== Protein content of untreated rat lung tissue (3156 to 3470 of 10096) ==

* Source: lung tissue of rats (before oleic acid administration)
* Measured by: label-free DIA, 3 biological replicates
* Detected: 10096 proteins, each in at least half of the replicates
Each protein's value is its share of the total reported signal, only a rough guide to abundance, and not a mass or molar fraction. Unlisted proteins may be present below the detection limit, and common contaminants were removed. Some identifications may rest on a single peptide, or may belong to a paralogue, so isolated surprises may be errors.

3156. Hycc2	27 ppm
3157. Ppp2r1b	27 ppm
3158. Gripap1	27 ppm
3159. Cyb5b	27 ppm
3160. Lrch3	27 ppm
3161. Ptges2	27 ppm
3162. Usp10	27 ppm
3163. Rassf2	27 ppm
3164. Mcat	27 ppm
3165. Myo9b	27 ppm
3166. Smarce1	27 ppm
3167. Hopx	27 ppm
3168. Heph	27 ppm
3169. Top2b	27 ppm
3170. Acbd3	27 ppm
3171. Sec16a	27 ppm
3172. Col15a1	27 ppm
3173. Mpp7	27 ppm
3174. Agk	27 ppm
3175. Kdr	27 ppm
3176. Gid8	27 ppm
3177. Ndufa1	27 ppm
3178. Prex1	27 ppm
3179. Evl	27 ppm
3180. Hdgfl3	27 ppm
3181. Sav1	27 ppm
3182. Babam2	27 ppm
3183. Golim4	27 ppm
3184. Htra2	27 ppm
3185. Maged2	27 ppm
3186. Apaf1	27 ppm
3187. Hspa13	27 ppm
3188. Trip6	27 ppm
3189. Ciao1	27 ppm
3190. Gtpbp4	27 ppm
3191. Hddc2	27 ppm
3192. Ndufa5	27 ppm
3193. Prcp	27 ppm
3194. Ptrh2	27 ppm
3195. Tbc1d13	27 ppm
3196. Ppm1b	27 ppm
3197. Clec3b	26 ppm
3198. Mia3	26 ppm
3199. Lrrc41	26 ppm
3200. Acot7	26 ppm
3201. Shq1	26 ppm
3202. Sec14l2	26 ppm
3203. Golm1	26 ppm
3204. Rpl26	26 ppm
3205. Ube2b	26 ppm
3206. Dna2	26 ppm
3207. Tgfbr2	26 ppm
3208. Ppat	26 ppm
3209. Gnl1	26 ppm
3210. Pqbp1	26 ppm
3211. Scyl2	26 ppm
3212. Ubqln1	26 ppm
3213. Clip2	26 ppm
3214. Ptdss1	26 ppm
3215. Dgkh	26 ppm
3216. Numbl	26 ppm
3217. Arsb	26 ppm
3218. Sorbs2	26 ppm
3219. Tomm34	26 ppm
3220. Cenpv	26 ppm
3221. Ccdc9	26 ppm
3222. Igbp1	26 ppm
3223. Mmrn1	26 ppm
3224. Nup188	26 ppm
3225. Washc2	26 ppm
3226. Ppfia1	26 ppm
3227. Srrm2	26 ppm
3228. Usp24	26 ppm
3229. Zmym2	26 ppm
3230. Slc4a2	26 ppm
3231. Hook3	26 ppm
3232. Fhip2a	26 ppm
3233. Was	26 ppm
3234. Smarcd2	26 ppm
3235. Rpa1	26 ppm
3236. Nes	26 ppm
3237. Npm3	26 ppm
3238. Ahcyl2	26 ppm
3239. Bckdk	26 ppm
3240. Poglut1	26 ppm
3241. Ero1a	26 ppm
3242. Wdr81	26 ppm
3243. Hpgd	26 ppm
3244. Cd200	26 ppm
3245. Tnc	26 ppm
3246. Gatm	26 ppm
3247. Nbea	26 ppm
3248. Ncoa5	26 ppm
3249. Ubr1	26 ppm
3250. Dcun1d1	26 ppm
3251. Pycr2	26 ppm
3252. Fut11	26 ppm
3253. Armc10	26 ppm
3254. Snapin	26 ppm
3255. Retnlg	26 ppm
3256. Mmp2	26 ppm
3257. Rae1	26 ppm
3258. Adh7	26 ppm
3259. Tomm40	26 ppm
3260. Armc1	26 ppm
3261. Mup4-ps1	26 ppm
3262. Relch	26 ppm
3263. Vti1a	26 ppm
3264. Lemd3	26 ppm
3265. Nfia	26 ppm
3266. Sdk2	26 ppm
3267. Abi3	26 ppm
3268. Hk2	26 ppm
3269. Clasp1	26 ppm
3270. P2rx7	26 ppm
3271. Klc4	26 ppm
3272. Prp4k	26 ppm
3273. Usp15	26 ppm
3274. Dnaaf9	26 ppm
3275. Stk10	26 ppm
3276. Naa25	26 ppm
3277. Ino80	26 ppm
3278. Kdm5a	25 ppm
3279. Mob1a	25 ppm
3280. Mylk3	25 ppm
3281. Acss3	25 ppm
3282. Cdh11	25 ppm
3283. Cyth1	25 ppm
3284. C1h19orf33	25 ppm
3285. Cdkn2aip	25 ppm
3286. Hsd17b8	25 ppm
3287. Nfu1	25 ppm
3288. Rgn	25 ppm
3289. Dip2b	25 ppm
3290. Tmem231	25 ppm
3291. Uckl1	25 ppm
3292. Cep43	25 ppm
3293. Dnaja3	25 ppm
3294. Tgfbi	25 ppm
3295. Otud7b	25 ppm
3296. Cog3	25 ppm
3297. Mmut	25 ppm
3298. Mmp8	25 ppm
3299. Abcb7	25 ppm
3300. Atad1	25 ppm
3301. Prpf31	25 ppm
3302. Fech	25 ppm
3303. Sdf2l1	25 ppm
3304. Pbrm1	25 ppm
3305. Rab27a	25 ppm
3306. Gamt	25 ppm
3307. Mfsd1	25 ppm
3308. Acy3	25 ppm
3309. Eps8	25 ppm
3310. Ppp4c	25 ppm
3311. Vav3	25 ppm
3312. Arfgap3	25 ppm
3313. Syngr1	25 ppm
3314. Mgp	25 ppm
3315. Rpe	25 ppm
3316. Tnfaip8l2	25 ppm
3317. Ccdc141	25 ppm
3318. Fcgrt	25 ppm
3319. Itga7	25 ppm
3320. Aifm2	25 ppm
3321. Pnpla8	25 ppm
3322. Col6a6	25 ppm
3323. Tfam	25 ppm
3324. Islr	25 ppm
3325. Atxn10	25 ppm
3326. Lmod1	25 ppm
3327. Ikbkg	25 ppm
3328. Ankle1	25 ppm
3329. Pmpca	25 ppm
3330. Yy1	25 ppm
3331. Ppp1r21	25 ppm
3332. Ccdc91	25 ppm
3333. Rrm2b	25 ppm
3334. Rnf14	25 ppm
3335. Mov10	25 ppm
3336. Shc1	25 ppm
3337. Ptpn9	25 ppm
3338. Nadk	25 ppm
3339. Edf1	25 ppm
3340. Ankrd17	25 ppm
3341. Ascc3	25 ppm
3342. Vps11	25 ppm
3343. Epdr1	25 ppm
3344. Mapk12	25 ppm
3345. Sphk2	25 ppm
3346. Smap1	25 ppm
3347. Rmdn2	25 ppm
3348. Mboat7	25 ppm
3349. Borcs7	25 ppm
3350. Prpf38b	25 ppm
3351. Polr2a	25 ppm
3352. Mcm7	25 ppm
3353. Washc4	25 ppm
3354. Mapkapk2	25 ppm
3355. Atp1b3	25 ppm
3356. Rad50	25 ppm
3357. Synj1	25 ppm
3358. Golga3	25 ppm
3359. Cep170	25 ppm
3360. Sigirr	25 ppm
3361. Tor1aip2	25 ppm
3362. Gk	25 ppm
3363. Dsp	25 ppm
3364. Setd1a	25 ppm
3365. Aacs	25 ppm
3366. Dtd2	25 ppm
3367. Ublcp1	25 ppm
3368. Aldh18a1	25 ppm
3369. Dennd3	25 ppm
3370. Rexo2	24 ppm
3371. Eif3j	24 ppm
3372. Poglut3	24 ppm
3373. Npr1	24 ppm
3374. Fmr1	24 ppm
3375. Chmp6	24 ppm
3376. Luzp1	24 ppm
3377. Ptprb	24 ppm
3378. AABR07065814.2	24 ppm
3379. Casp6	24 ppm
3380. Mthfd2	24 ppm
3381. Scrib	24 ppm
3382. Tspan15	24 ppm
3383. Hint3	24 ppm
3384. Nhlrc3	24 ppm
3385. Slc9a6	24 ppm
3386. Nek7	24 ppm
3387. Cox15	24 ppm
3388. Srp9	24 ppm
3389. Prag1	24 ppm
3390. Ndnf	24 ppm
3391. Srd5a3	24 ppm
3392. Fhl3	24 ppm
3393. Exosc8	24 ppm
3394. Washc1	24 ppm
3395. Zdhhc3	24 ppm
3396. Hikeshi	24 ppm
3397. Cryzl1	24 ppm
3398. Rpl26-ps1	24 ppm
3399. Tbcel	24 ppm
3400. Aspscr1	24 ppm
3401. Prnp	24 ppm
3402. Mfn2	24 ppm
3403. Stard13	24 ppm
3404. Oxsm	24 ppm
3405. Cnot9	24 ppm
3406. Cemip2	24 ppm
3407. Raver1	24 ppm
3408. Mtmr6	24 ppm
3409. Ube4a	24 ppm
3410. Cttnbp2nl	24 ppm
3411. Lrch1	24 ppm
3412. Ppp1r9b	24 ppm
3413. Stag1	24 ppm
3414. Dennd4c	24 ppm
3415. ENSRNOG00000064207	24 ppm
3416. Nup214	24 ppm
3417. Aplp2	24 ppm
3418. Itpkc	24 ppm
3419. Nop10	24 ppm
3420. Kit	24 ppm
3421. Ankle2	24 ppm
3422. Smarca5	24 ppm
3423. Prps2	24 ppm
3424. Arl6ip1	24 ppm
3425. Hck	24 ppm
3426. Il6st	24 ppm
3427. Ppp1r2	24 ppm
3428. Stk3	24 ppm
3429. Ppig	24 ppm
3430. Tex10	24 ppm
3431. Ctdsp1	24 ppm
3432. Srrm1	24 ppm
3433. Tmem214	24 ppm
3434. Get1	24 ppm
3435. Gatad2a	24 ppm
3436. Uap1l1	24 ppm
3437. Lsm14b	24 ppm
3438. Lamc2	24 ppm
3439. Flvcr2	24 ppm
3440. Frrs1	24 ppm
3441. Il1rap	24 ppm
3442. Cpsf1	24 ppm
3443. Erc1	24 ppm
3444. Trpv2	24 ppm
3445. Polb	24 ppm
3446. Sik3	24 ppm
3447. Ss18	24 ppm
3448. Tbl2	24 ppm
3449. Dnm1	24 ppm
3450. Cox4i2	24 ppm
3451. Pold2	24 ppm
3452. Itga9	24 ppm
3453. Yme1l1	24 ppm
3454. Prpsap1	24 ppm
3455. Srsf9	24 ppm
3456. C2cd2	24 ppm
3457. Ocln	23 ppm
3458. Ttc38	23 ppm
3459. Bag6	23 ppm
3460. Prpf4	23 ppm
3461. Itsn1	23 ppm
3462. Vps52	23 ppm
3463. Cnot3	23 ppm
3464. Dip2a	23 ppm
3465. Tpt1-ps2	23 ppm
3466. Nat8f4	23 ppm
3467. Tprkb	23 ppm
3468. Cul2	23 ppm
3469. Pdlim4	23 ppm
3470. Zzef1	23 ppm